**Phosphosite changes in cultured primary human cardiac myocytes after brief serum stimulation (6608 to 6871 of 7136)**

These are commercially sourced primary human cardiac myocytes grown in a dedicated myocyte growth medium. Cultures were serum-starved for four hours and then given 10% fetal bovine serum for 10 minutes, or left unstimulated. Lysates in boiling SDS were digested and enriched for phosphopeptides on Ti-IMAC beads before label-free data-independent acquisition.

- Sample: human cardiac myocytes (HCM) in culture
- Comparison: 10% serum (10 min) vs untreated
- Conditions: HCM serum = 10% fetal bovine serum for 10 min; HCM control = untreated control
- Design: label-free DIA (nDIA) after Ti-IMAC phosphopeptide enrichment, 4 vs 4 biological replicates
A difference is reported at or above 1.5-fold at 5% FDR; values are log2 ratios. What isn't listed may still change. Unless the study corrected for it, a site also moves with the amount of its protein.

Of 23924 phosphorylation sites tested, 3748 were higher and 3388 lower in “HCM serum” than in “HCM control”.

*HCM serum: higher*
Interferon-induced transmembrane protein 2 (IFITM2 S9) [Q01629]: +0.8, 4/4 agree; Protein Smaug homolog 2 (SAMD4B S172) [Q5PRF9]: +0.8, 4/4 agree; Nuclear pore complex protein Nup98-Nup96 (NUP98 S612) [P52948]: +0.8, 4/4 agree; Dapper homolog 3 (DACT3 S316) [Q96B18]: +0.8, 4/4 agree; Dedicator of cytokinesis protein 6 (DOCK6 S872) [Q96HP0]: +0.8, 4/4 agree; Catenin delta-1 (CTNND1 S346) [O60716]: +0.8, 4/4 agree; PHD and RING finger domain-containing protein 1 (PHRF1 S814) [Q9P1Y6]: +0.8, 4/4 agree; Uncharacterized protein KIAA1671 (KIAA1671 S465) [Q9BY89]: +0.8, 4/4 agree; Rho GTPase-activating protein 7 (DLC1 S146) [Q96QB1]: +0.8, 4/4 agree; E3 ubiquitin-protein ligase HECW2 (HECW2 S852) [Q9P2P5]: +0.8, 4/4 agree; Transmembrane protein 41B (TMEM41B T18) [Q5BJD5]: +0.8, 4/4 agree; SPATS2-like protein (SPATS2L S159) [Q9NUQ6]: +0.8, 4/4 agree; Protein mono-ADP-ribosyltransferase PARP10 (PARP10 S431) [Q53GL7]: +0.8, 4/4 agree; Protein polybromo-1 (PBRM1 S39) [Q86U86]: +0.8, 4/4 agree; Phosphatidylinositol 3,4,5-trisphosphate-dependent Rac exchanger 1 protein (PREX1 S319) [Q8TCU6]: +0.8, 4/4 agree; Calcium/calmodulin-dependent protein kinase type II subunit delta (CAMK2D S330) [Q13557]: +0.8, 4/4 agree.
F-BAR and double SH3 domains protein 2 (FCHSD2 S646) [O94868]: +0.8, 4/4 agree; Zinc finger protein 281 (ZNF281 S160) [Q9Y2X9]: +0.8, 4/4 agree; Nuclear mitotic apparatus protein 1 (NUMA1 S1757) [Q14980]: +0.8, 4/4 agree; Serine/threonine/tyrosine-interacting protein (STYX S193) [Q8WUJ0]: +0.8, 4/4 agree; CAP-Gly domain-containing linker protein 4 (CLIP4 S609) [Q8N3C7]: +0.8, 4/4 agree; Signal-induced proliferation-associated 1-like protein 1 (SIPA1L1 S288) [O43166]: +0.8, 4/4 agree; Eukaryotic translation initiation factor 4 gamma 1 (EIF4G1 S1231) [Q04637]: +0.8, 4/4 agree; 55 kDa erythrocyte membrane protein (MPP1 S110) [Q00013]: +0.8, 4/4 agree; ESF1 homolog (ESF1 S198) [Q9H501]: +0.8, 4/4 agree; CBP80/20-dependent translation initiation factor (CTIF S299) [O43310]: +0.8, 4/4 agree; Inactive tyrosine-protein kinase PEAK1 (PEAK1 S779) [Q9H792]: +0.8, 4/4 agree; EF-hand domain-containing protein D2 (EFHD2 S74) [Q96C19]: +0.8, 4/4 agree; Histone-lysine N-methyltransferase SETD1A (SETD1A S1153) [O15047]: +0.8, 4/4 agree; Mitogen-activated protein kinase kinase kinase 3 (MAP3K3 S166) [Q99759]: +0.8, 4/4 agree; Pleckstrin homology domain-containing family A member 4 (PLEKHA4 S652) [Q9H4M7]: +0.8, 4/4 agree; Symplekin (SYMPK T1257 and/or S1259) [Q92797]: +0.8, 4/4 agree.
Zinc finger and BTB domain-containing protein 21 (ZBTB21 S714) [Q9ULJ3]: +0.8, 4/4 agree; Protein phosphatase 1 regulatory subunit 7 (PPP1R7 S12) [Q15435]: +0.8, 4/4 agree; E3 ubiquitin-protein ligase HUWE1 (HUWE1 T1722) [Q7Z6Z7]: +0.8, 4/4 agree; Trinucleotide repeat-containing gene 6C protein (TNRC6C S778) [Q9HCJ0]: +0.8, 4/4 agree; Serine/threonine-protein kinase WNK1 (WNK1 S1299) [Q9H4A3]: +0.8, 4/4 agree; Ras-related protein Rab-1B (RAB1B S179) [Q9H0U4]: +0.8, 4/4 agree; Nucleolar transcription factor 1 (UBTF T201) [P17480]: +0.8, 4/4 agree; Myocardin-related transcription factor A (MRTFA S6) [Q969V6]: +0.8, 4/4 agree; NF-kappa-B essential modulator (IKBKG S377) [Q9Y6K9]: +0.8, 4/4 agree; Protein Smaug homolog 1 (SAMD4A S665) [Q9UPU9]: +0.8, 4/4 agree; Rap guanine nucleotide exchange factor 6 (RAPGEF6 S644) [Q8TEU7]: +0.8, 4/4 agree; Golgin subfamily A member 3 (GOLGA3 S465) [Q08378]: +0.8, 4/4 agree; Pleckstrin homology domain-containing family F member 2 (PLEKHF2 S226) [Q9H8W4]: +0.8, 4/4 agree; Tetratricopeptide repeat protein 28 (TTC28 S2108) [Q96AY4]: +0.8, 4/4 agree; Liprin-beta-2 (PPFIBP2 S329) [Q8ND30]: +0.8, 4/4 agree; Protein bicaudal D homolog 1 (BICD1 S548) [Q96G01]: +0.8, 4/4 agree.
OTU domain-containing protein 4 (OTUD4 S1006) [Q01804]: +0.8, 4/4 agree; Myosin light chain kinase, smooth muscle (MYLK S1779) [Q15746]: +0.8, 4/4 agree; Spindle and kinetochore-associated protein 3 (SKA3 S110) [Q8IX90]: +0.8, 4/4 agree; Arf-GAP with SH3 domain, ANK repeat and PH domain-containing protein 1 (ASAP1 S839) [Q9ULH1]: +0.8, 4/4 agree; Arf-GAP with SH3 domain, ANK repeat and PH domain-containing protein 1 (ASAP1 S843) [Q9ULH1]: +0.8, 4/4 agree; Very large A-kinase anchor protein (CRYBG3 S994) [Q68DQ2]: +0.8, 4/4 agree; Collagen alpha-3(VI) chain (COL6A3 S1225) [P12111]: +0.8, 4/4 agree; B-cell CLL/lymphoma 9-like protein (BCL9L S1017) [Q86UU0]: +0.8, 4/4 agree; Leukemia inhibitory factor receptor (LIFR S1044) [P42702]: +0.8, 4/4 agree; ADP-ribosylation factor GTPase-activating protein 1 (ARFGAP1 S155) [Q8N6T3]: +0.8, 4/4 agree; Neuroblast differentiation-associated protein AHNAK (AHNAK T158) [Q09666]: +0.8, 4/4 agree; Myosin-10 (MYH10 S1939) [P35580]: +0.8, 4/4 agree; Ras and Rab interactor 1 (RIN1 S3) [Q13671]: +0.8, 4/4 agree; Neuroblast differentiation-associated protein AHNAK (AHNAK S3412) [Q09666]: +0.8, 4/4 agree; Ubiquitin carboxyl-terminal hydrolase 35 (USP35 S613) [Q9P2H5]: +0.8, 4/4 agree; Protein SON (SON S2238) [P18583]: +0.8, 4/4 agree.
Sickle tail protein homolog (KIAA1217 S1650) [Q5T5P2]: +0.8, 4/4 agree; Tyrosine-protein phosphatase non-receptor type 13 (PTPN13 T916) [Q12923]: +0.8, 4/4 agree; LIM domain-containing protein 1 (LIMD1 T69) [Q9UGP4]: +0.8, 4/4 agree; Mitogen-activated protein kinase 13 (MAPK13 Y182) [O15264]: +0.8, 4/4 agree; Thyroid hormone receptor-associated protein 3 (THRAP3 S220) [Q9Y2W1]: +0.7, 4/4 agree; Phospholipid-transporting ATPase ID (ATP8B2 S1175) [P98198]: +0.7, 4/4 agree; Inactive rhomboid protein 1 (RHBDF1 S61) [Q96CC6]: +0.7, 4/4 agree; Protein salvador homolog 1 (SAV1 S94) [Q9H4B6]: +0.7, 4/4 agree; Microtubule-associated protein 1A (MAP1A T1835) [P78559]: +0.7, 4/4 agree; E3 ubiquitin-protein ligase makorin-2 (MKRN2 S139) [Q9H000]: +0.7, 4/4 agree; E3 ubiquitin-protein ligase MIB2 (MIB2 S251) [Q96AX9]: +0.7, 4/4 agree; Chromosome alignment-maintaining phosphoprotein 1 (CHAMP1 S108) [Q96JM3]: +0.7, 4/4 agree; Rho guanine nucleotide exchange factor 11 (ARHGEF11 S14) [O15085]: +0.7, 4/4 agree; Glutamine and serine-rich protein 1 (QSER1 S615) [Q2KHR3]: +0.7, 4/4 agree; Melanophilin (MLPH S337) [Q9BV36]: +0.7, 4/4 agree; Nephrocystin-4 (NPHP4 S496) [O75161]: +0.7, 4/4 agree.
Rho guanine nucleotide exchange factor 40 (ARHGEF40 S1513) [Q8TER5]: +0.7, 4/4 agree; Junctional cadherin 5-associated protein (JCAD S1319) [Q9P266]: +0.7, 4/4 agree; MAPK-interacting and spindle-stabilizing protein-like (MAPK1IP1L S15) [Q8NDC0]: +0.7, 4/4 agree; Mitochondrial dynamics protein MIEF1 (MIEF1 S59) [Q9NQG6]: +0.7, 4/4 agree; Epidermal growth factor receptor substrate 15 (EPS15 S746) [P42566]: +0.7, 4/4 agree; EvC complex member EVC (EVC S138) [P57679]: +0.7, 4/4 agree; Kanadaptin (SLC4A1AP S28) [Q9BWU0]: +0.7, 4/4 agree; Myristoylated alanine-rich C-kinase substrate (MARCKS S145) [P29966]: +0.7, 4/4 agree; CREB-regulated transcription coactivator 3 (CRTC3 S396) [Q6UUV7]: +0.7, 4/4 agree; Microtubule-associated protein 1A (MAP1A T504) [P78559]: +0.7, 4/4 agree; Emerin (EMD S49) [P50402]: +0.7, 4/4 agree; Nucleoporin NUP35 (NUP35 S53) [Q8NFH5]: +0.7, 4/4 agree; Rho GTPase-activating protein 29 (ARHGAP29 S1019) [Q52LW3]: +0.7, 4/4 agree; E3 ubiquitin-protein ligase MYCBP2 (MYCBP2 S3478) [O75592]: +0.7, 4/4 agree; Inositol 1,4,5-trisphosphate-gated calcium channel ITPR3 (ITPR3 S916) [Q14573]: +0.7, 4/4 agree; Rho GTPase-activating protein 7 (DLC1 S842) [Q96QB1]: +0.7, 4/4 agree.
Pericentrin (PCNT S44) [O95613]: +0.7, 4/4 agree; Histone deacetylase complex subunit SAP130 (SAP130 S442) [Q9H0E3]: +0.7, 4/4 agree; WASH complex subunit 2A (WASHC2A S1075) [Q641Q2]: +0.7, 4/4 agree; Zinc finger E-box-binding homeobox 1 (ZEB1 S679) [P37275]: +0.7, 4/4 agree; Vasculin (GPBP1 S381) [Q86WP2]: +0.7, 4/4 agree; Histone-lysine N-methyltransferase, H3 lysine-79 specific (DOT1L S786) [Q8TEK3]: +0.7, 4/4 agree; F-actin-uncapping protein LRRC16A (CARMIL1 S1254) [Q5VZK9]: +0.7, 4/4 agree; Folliculin-interacting protein 1 (FNIP1 S686) [Q8TF40]: +0.7, 4/4 agree; RNA-binding protein 26 (RBM26 S616) [Q5T8P6]: +0.7, 4/4 agree; Amyloid beta precursor protein binding family B member 2 (APBB2 S341) [Q92870]: +0.7, 4/4 agree; Serine/threonine-protein kinase mTOR (MTOR T1162) [P42345]: +0.7, 4/4 agree; WAS/WASL-interacting protein family member 2 (WIPF2 S267) [Q8TF74]: +0.7, 4/4 agree; Multivesicular body subunit 12B (MVB12B S224) [Q9H7P6]: +0.7, 4/4 agree; SLIT-ROBO Rho GTPase-activating protein 2 (SRGAP2 S994) [O75044]: +0.7, 4/4 agree; Unconventional myosin-IXb (MYO9B S1356) [Q13459]: +0.7, 4/4 agree; Microtubule-associated protein 1B (MAP1B S1666) [P46821]: +0.7, 4/4 agree.
Phosphofurin acidic cluster sorting protein 2 (PACS2 S366) [Q86VP3]: +0.7, 4/4 agree; BCAS3 microtubule associated cell migration factor (BCAS3 S823) [Q9H6U6]: +0.7, 4/4 agree; B-cell CLL/lymphoma 9-like protein (BCL9L S915) [Q86UU0]: +0.7, 4/4 agree; DENN domain-containing protein 4C (DENND4C S1662) [Q5VZ89]: +0.7, 4/4 agree; FERM domain-containing protein 4A (FRMD4A S727) [Q9P2Q2]: +0.7, 4/4 agree; NEDD4-binding protein 1 (N4BP1 S300) [O75113]: +0.7, 4/4 agree; Symplekin (SYMPK S1175) [Q92797]: +0.7, 4/4 agree; 182 kDa tankyrase-1-binding protein (TNKS1BP1 S178) [Q9C0C2]: +0.7, 4/4 agree; Neuroblast differentiation-associated protein AHNAK (AHNAK S135) [Q09666]: +0.7, 4/4 agree; Eukaryotic translation initiation factor 2A (EIF2A S526) [Q9BY44]: +0.7, 4/4 agree; Calmodulin-regulated spectrin-associated protein 2 (CAMSAP2 S1319) [Q08AD1]: +0.7, 4/4 agree; Unconventional myosin-IXa (MYO9A S1317) [B2RTY4]: +0.7, 4/4 agree; Serine/threonine-protein kinase SMG1 (SMG1 S115) [Q96Q15]: +0.7, 4/4 agree; Extended synaptotagmin-2 (ESYT2 S743) [A0FGR8]: +0.7, 4/4 agree; ATP-binding cassette sub-family F member 1 (ABCF1 S22) [Q8NE71]: +0.7, 4/4 agree; Cullin-7 (CUL7 S339) [Q14999]: +0.7, 4/4 agree.
Vacuolar protein sorting-associated protein 37A (VPS37A S18) [Q8NEZ2]: +0.7, 4/4 agree; RING finger protein 214 (RNF214 S501) [Q8ND24]: +0.7, 4/4 agree; Adhesion G protein-coupled receptor E5 (ADGRE5 S831) [P48960]: +0.7, 4/4 agree; Phosphorylase b kinase regulatory subunit alpha, liver isoform (PHKA2 S979) [P46019]: +0.7, 4/4 agree; Kinesin-like protein KIF2A (KIF2A S586) [O00139]: +0.7, 4/4 agree; Heterogeneous nuclear ribonucleoprotein H2 (HNRNPH2 S4) [P55795]: +0.7, 4/4 agree; WD repeat and FYVE domain-containing protein 3 (WDFY3 S970) [Q8IZQ1]: +0.7, 4/4 agree; TRAF2 and NCK-interacting protein kinase (TNIK S640) [Q9UKE5]: +0.7, 4/4 agree; NHS-like protein 2 (NHSL2 S195) [Q5HYW2]: +0.7, 4/4 agree; Nuclear autoantigen Sp-100 (SP100 S171) [P23497]: +0.7, 4/4 agree; SH3 and PX domain-containing protein 2A (SH3PXD2A S1056) [Q5TCZ1]: +0.7, 4/4 agree; Serine/threonine-protein kinase ULK1 (ULK1 S477 and/or S479) [O75385]: +0.7, 4/4 agree; Rho GDP-dissociation inhibitor 1 (ARHGDIA S34) [P52565]: +0.7, 4/4 agree; NHS-like protein 1 (NHSL1 S1276) [Q5SYE7]: +0.7, 4/4 agree; Dedicator of cytokinesis protein 10 (DOCK10 S1292) [Q96BY6]: +0.7, 4/4 agree; 182 kDa tankyrase-1-binding protein (TNKS1BP1 S1073) [Q9C0C2]: +0.7, 4/4 agree.
Signal-induced proliferation-associated protein 1 (SIPA1 S55) [Q96FS4]: +0.7, 4/4 agree; TNFAIP3-interacting protein 1 (TNIP1 S99) [Q15025]: +0.7, 4/4 agree; Ras-related protein Rab-34 (RAB34 S244) [Q9BZG1]: +0.7, 4/4 agree; Rho GTPase-activating protein 32 (ARHGAP32 S871) [A7KAX9]: +0.7, 4/4 agree; E3 ubiquitin-protein ligase MYCBP2 (MYCBP2 S3090) [O75592]: +0.7, 4/4 agree; Histone-lysine N-methyltransferase 2C (KMT2C S4267) [Q8NEZ4]: +0.7, 4/4 agree; Tyrosine-protein phosphatase non-receptor type 13 (PTPN13 S1029) [Q12923]: +0.7, 4/4 agree; Neogenin (NEO1 S1194) [Q92859]: +0.7, 4/4 agree; Protein MON2 homolog (MON2 T1187) [Q7Z3U7]: +0.7, 4/4 agree; Reticulon-4 (RTN4 S806) [Q9NQC3]: +0.7, 4/4 agree; Actin-related protein 2/3 complex subunit 1B (ARPC1B S310) [O15143]: +0.7, 4/4 agree; Syntaxin-binding protein 5 (STXBP5 S1131) [Q5T5C0]: +0.7, 4/4 agree; Histone-lysine N-methyltransferase 2A (KMT2A S3036) [Q03164]: +0.7, 4/4 agree; Microtubule-associated serine/threonine-protein kinase 4 (MAST4 S257) [O15021]: +0.7, 4/4 agree; A-kinase anchor protein 11 (AKAP11 S448) [Q9UKA4]: +0.7, 4/4 agree; Neuroblast differentiation-associated protein AHNAK (AHNAK S5110) [Q09666]: +0.7, 4/4 agree.
Elongation factor 1-delta (EEF1D S86) [P29692]: +0.7, 4/4 agree; NCK-interacting protein with SH3 domain (NCKIPSD S122) [Q9NZQ3]: +0.7, 4/4 agree; Tetratricopeptide repeat protein 28 (TTC28 S2224) [Q96AY4]: +0.7, 4/4 agree; Nonsense-mediated mRNA decay factor SMG8 (SMG8 S742) [Q8ND04]: +0.7, 4/4 agree; AT-rich interactive domain-containing protein 1A (ARID1A T1888) [O14497]: +0.7, 4/4 agree; Transcriptional coactivator YAP1 (YAP1 S340) [P46937]: +0.7, 4/4 agree; Microtubule cross-linking factor 1 (MTCL1 S1791) [Q9Y4B5]: +0.7, 4/4 agree; Platelet-derived growth factor receptor alpha (PDGFRA S984) [P16234]: +0.7, 4/4 agree; WASH complex subunit 2A (WASHC2A S1114) [Q641Q2]: +0.7, 4/4 agree; Uncharacterized protein C1orf198 (C1orf198 S289) [Q9H425]: +0.7, 4/4 agree; General transcription factor II-I (GTF2I S722) [P78347]: +0.7, 4/4 agree; Cohesin subunit SA-2 (STAG2 T1112) [Q8N3U4]: +0.7, 4/4 agree; Sickle tail protein homolog (KIAA1217 S1044) [Q5T5P2]: +0.7, 4/4 agree; Prelamin-A/C (LMNA S12) [P02545]: +0.7, 4/4 agree; LIM domain-containing protein 1 (LIMD1 S424) [Q9UGP4]: +0.7, 4/4 agree; Zinc finger CCCH-type antiviral protein 1 (ZC3HAV1 S284) [Q7Z2W4]: +0.7, 4/4 agree.
Nuclear receptor corepressor 1 (NCOR1 S2084) [O75376]: +0.7, 4/4 agree; WASH complex subunit 2A (WASHC2A S498) [Q641Q2]: +0.7, 4/4 agree; Drebrin-like protein (DBNL S283) [Q9UJU6]: +0.7, 4/4 agree.

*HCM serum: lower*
Ankyrin-3 (ANK3 S4229) [Q12955]: -0.6, 4/4 agree; BAR/IMD domain-containing adapter protein 2 (BAIAP2 S366) [Q9UQB8]: -0.6, 4/4 agree; Serine/threonine-protein kinase TAO1 (TAOK1 S421) [Q7L7X3]: -0.6, 4/4 agree; Fasciculation and elongation protein zeta-2 (FEZ2 S195) [Q9UHY8]: -0.6, 4/4 agree; Zinc finger protein 318 (ZNF318 S136) [Q5VUA4]: -0.6, 4/4 agree; Ankyrin-3 (ANK3 Y533) [Q12955]: -0.6, 4/4 agree; Dual specificity mitogen-activated protein kinase kinase 4 (MAP2K4 S257) [P45985]: -0.6, 4/4 agree; Rab11 family-interacting protein 1 (RAB11FIP1 S234) [Q6WKZ4]: -0.6, 4/4 agree; SAM and SH3 domain-containing protein 1 (SASH1 S101) [O94885]: -0.6, 4/4 agree; RNA-binding region-containing protein 3 (RNPC3 S108) [Q96LT9]: -0.6, 4/4 agree; NHS-like protein 3 (NHSL3 S342) [Q9P206]: -0.6, 4/4 agree; Tumor necrosis factor receptor superfamily member 6 (FAS T305) [P25445]: -0.6, 4/4 agree; Protein prune homolog 2 (PRUNE2 S597) [Q8WUY3]: -0.6, 4/4 agree; 6-phosphofructo-2-kinase/fructose-2,6-bisphosphatase 2 (PFKFB2 S493) [O60825]: -0.6, 4/4 agree; CLIP-associating protein 2 (CLASP2 S585) [O75122]: -0.6, 4/4 agree; Myb-binding protein 1A (MYBBP1A S18) [Q9BQG0]: -0.6, 4/4 agree; Zinc finger MYM-type protein 4 (ZMYM4 S1241) [Q5VZL5]: -0.6, 4/4 agree; Zinc finger MYM-type protein 4 (ZMYM4 S306) [Q5VZL5]: -0.6, 4/4 agree; Rho family-interacting cell polarization regulator 1 (RIPOR1 S351) [Q6ZS17]: -0.6, 4/4 agree; RelA-associated inhibitor (PPP1R13L S395) [Q8WUF5]: -0.6, 4/4 agree; RING finger protein 214 (RNF214 S511) [Q8ND24]: -0.6, 4/4 agree; Inositol 1,4,5-trisphosphate-gated calcium channel ITPR1 (ITPR1 S1598) [Q14643]: -0.6, 4/4 agree; Interferon regulatory factor 2-binding protein 2 (IRF2BP2 S460) [Q7Z5L9]: -0.6, 4/4 agree; E3 ubiquitin-protein ligase RNF169 (RNF169 S339) [Q8NCN4]: -0.6, 4/4 agree; RING finger protein unkempt homolog (UNK S240) [Q9C0B0]: -0.6, 4/4 agree.
PABIR family member 2 (PABIR2 S227) [Q7Z309]: -0.6, 4/4 agree; Vasodilator-stimulated phosphoprotein (VASP S324) [P50552]: -0.6, 4/4 agree; Protein FAM83H (FAM83H S411) [Q6ZRV2]: -0.6, 4/4 agree; Protein tweety homolog 3 (TTYH3 S496) [Q9C0H2]: -0.6, 4/4 agree; RanBP2-like and GRIP domain-containing protein 4 (RGPD4 S395) [Q7Z3J3]: -0.6, 4/4 agree; Afadin (AFDN S1779) [P55196]: -0.6, 4/4 agree; Phostensin (PPP1R18 S125) [Q6NYC8]: -0.6, 4/4 agree; Vesicle transport through interaction with t-SNAREs homolog 1B (VTI1B S138) [Q9UEU0]: -0.6, 4/4 agree; Unconventional myosin-XVIIIa (MYO18A S728) [Q92614]: -0.6, 4/4 agree; E3 ubiquitin-protein ligase PDZRN3 (PDZRN3 S732) [Q9UPQ7]: -0.6, 4/4 agree; Presenilin-1 (PSEN1 S367) [P49768]: -0.6, 4/4 agree; Ras and Rab interactor 1 (RIN1 S351) [Q13671]: -0.6, 4/4 agree; DDB1- and CUL4-associated factor 10 (DCAF10 S92) [Q5QP82]: -0.6, 4/4 agree; Tensin-1 (TNS1 S806) [Q9HBL0]: -0.6, 4/4 agree; Triple functional domain protein (TRIO S2429) [O75962]: -0.6, 4/4 agree; Microtubule-associated protein 1B (MAP1B S1620) [P46821]: -0.6, 4/4 agree; Tensin-3 (TNS3 S874) [Q68CZ2]: -0.6, 4/4 agree; Serine/threonine-protein kinase SIK2 (SIK2 S587) [Q9H0K1]: -0.6, 4/4 agree; CD44 antigen (CD44 S706) [P16070]: -0.6, 4/4 agree; Protein furry homolog (FRY S1936) [Q5TBA9]: -0.6, 4/4 agree; Spectrin alpha chain, non-erythrocytic 1 (SPTAN1 S1323) [Q13813]: -0.6, 4/4 agree; Rho GTPase-activating protein 23 (ARHGAP23 S423) [Q9P227]: -0.6, 4/4 agree; Fibrosin-1-like protein (FBRSL1 S141) [Q9HCM7]: -0.6, 4/4 agree; BMP-2-inducible protein kinase (BMP2K S14) [Q9NSY1]: -0.6, 4/4 agree; Sodium-driven chloride bicarbonate exchanger (SLC4A10 S238) [Q6U841]: -0.6, 4/4 agree.
Neuroblast differentiation-associated protein AHNAK (AHNAK S2836) [Q09666]: -0.6, 4/4 agree; Rab GTPase-binding effector protein 1 (RABEP1 S374) [Q15276]: -0.6, 4/4 agree; Angiomotin-like protein 1 (AMOTL1 S793) [Q8IY63]: -0.6, 4/4 agree; Transforming growth factor beta regulator 1 (TBRG1 S10) [Q3YBR2]: -0.6, 4/4 agree; Tripartite motif-containing protein 46 (TRIM46 T112) [Q7Z4K8]: -0.6, 4/4 agree; Cdc42 effector protein 1 (CDC42EP1 S190) [Q00587]: -0.6, 4/4 agree; Centriolar coiled-coil protein of 110 kDa (CCP110 S372) [O43303]: -0.6, 4/4 agree; MAP7 domain-containing protein 1 (MAP7D1 S442) [Q3KQU3]: -0.6, 4/4 agree; Eukaryotic translation initiation factor 4E transporter (EIF4ENIF1 S587) [Q9NRA8]: -0.6, 4/4 agree; PH domain leucine-rich repeat-containing protein phosphatase 1 (PHLPP1 S335) [O60346]: -0.6, 4/4 agree; Coiled-coil domain-containing protein 97 (CCDC97 S212) [Q96F63]: -0.6, 4/4 agree; G patch domain-containing protein 2-like (GPATCH2L S31) [Q9NWQ4]: -0.6, 4/4 agree; Angiomotin-like protein 2 (AMOTL2 S540) [Q9Y2J4]: -0.6, 4/4 agree; Myc target protein 1 (MYCT1 T219) [Q8N699]: -0.6, 4/4 agree; Runt-related transcription factor 1 (RUNX1 S212) [Q01196]: -0.6, 4/4 agree; Neuron navigator 1 (NAV1 S760) [Q8NEY1]: -0.6, 4/4 agree; Phosphatidylinositol 3,4,5-trisphosphate 5-phosphatase 2 (INPPL1 S241) [O15357]: -0.6, 4/4 agree; Transcription factor COE2 (EBF2 S553) [Q9HAK2]: -0.6, 4/4 agree; Phospholipid-transporting ATPase ID (ATP8B2 S1187) [P98198]: -0.6, 4/4 agree; Small ribosomal subunit protein eS8 (RPS8 T130) [P62241]: -0.6, 4/4 agree; Thyroid hormone receptor-associated protein 3 (THRAP3 S310) [Q9Y2W1]: -0.6, 4/4 agree; AP2-associated protein kinase 1 (AAK1 T389) [Q2M2I8]: -0.6, 4/4 agree; Filamin-A (FLNA T2599) [P21333]: -0.6, 4/4 agree; Cold shock domain-containing protein E1 (CSDE1 T761) [O75534]: -0.6, 4/4 agree; Alsin (ALS2 S492) [Q96Q42]: -0.6, 4/4 agree.
Alsin (ALS2 S483) [Q96Q42]: -0.6, 4/4 agree; Ubiquitin carboxyl-terminal hydrolase 10 (USP10 S365) [Q14694]: -0.6, 4/4 agree; Protein transport protein Sec16A (SEC16A S2295) [O15027]: -0.6, 4/4 agree; LIM and SH3 domain protein 1 (LASP1 S99) [Q14847]: -0.6, 4/4 agree; FERM domain-containing protein 4A (FRMD4A S333) [Q9P2Q2]: -0.6, 4/4 agree; Caspase-3 (CASP3 S26) [P42574]: -0.6, 4/4 agree; Regulation of nuclear pre-mRNA domain-containing protein 2 (RPRD2 S909) [Q5VT52]: -0.6, 4/4 agree; Cdc42 effector protein 1 (CDC42EP1 S121) [Q00587]: -0.6, 4/4 agree; Multiple PDZ domain protein (MPDZ S224) [O75970]: -0.6, 4/4 agree; Vasodilator-stimulated phosphoprotein (VASP S305) [P50552]: -0.6, 4/4 agree.